**Caenorhabditis elegans vha-15 Probable V-type proton ATPase subunit H 2**

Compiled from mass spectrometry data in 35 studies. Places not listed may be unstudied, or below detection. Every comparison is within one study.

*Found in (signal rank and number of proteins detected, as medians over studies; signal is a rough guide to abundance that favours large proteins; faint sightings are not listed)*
intestine — rank 91 of 2100 (1 study)
whole animal — rank 170 of 4700 (4 studies, 84 to 340)
L4 larva — rank 180 of 3800 (2 studies, 170 to 200)
dauer larva — rank 180 of 3100 (1 study)
young adult — rank 180 of 3000 (4 studies, 110 to 260)
larva — rank 190 of 3300 (1 study)
whole body — rank 250 of 4700 (11 studies, middle half 140 to 340)
whole organism — rank 300 of 4100 (6 studies, 200 to 620)
whole body (Caenorhabditis elegans with Salmonella enterica) — rank 90 of 320 (1 study)
gravid adult — rank 300 of 3400 (1 study)
adult worm — rank 380 of 2100 (1 study)
whole worm — rank 490 of 1400 (1 study)
embryo — rank 770 of 1900 (1 study)
gonad — rank 1200 of 2500 (1 study)

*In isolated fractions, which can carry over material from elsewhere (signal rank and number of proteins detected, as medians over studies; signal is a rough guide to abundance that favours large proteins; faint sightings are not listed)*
whole-animal lysate, insoluble fraction — rank 27 of 2700 (1 study)
L4 larva, mitochondria — rank 190 of 5900 (1 study)
whole-animal lysate, soluble fraction — rank 200 of 4000 (1 study)
whole animal, insoluble fraction — rank 250 of 3900 (1 study)
whole animal, polysomes — rank 760 of 2900 (1 study)

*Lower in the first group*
soluble fraction of lysate from non-synchronized hsp-17 deletion Caenorhabditis elegans heated at 37 °C; added Sip1 vs no added chaperone: 1.6-fold (n=4)
whole adult C. elegans worms; daf-2(e1370) vs wild type, both at day 15 of adulthood: 1.8-fold (n=4)

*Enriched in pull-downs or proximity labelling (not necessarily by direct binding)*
TurboID proximity-labelling pull-downs from adult Caenorhabditis elegans; TurboID::PRG-1 pull-down vs TurboID::PIE-1 3'UTR control: 2.5-fold (n=3)

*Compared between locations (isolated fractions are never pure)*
Caenorhabditis elegans; gonad vs intestine, single-worm tissue: 32-fold lower (n=6)
Caenorhabditis elegans; gonad vs intestine, tissue pooled from five worms: 69-fold lower (n=4)
Caenorhabditis elegans; gonad vs intestine: 79-fold lower (n=3)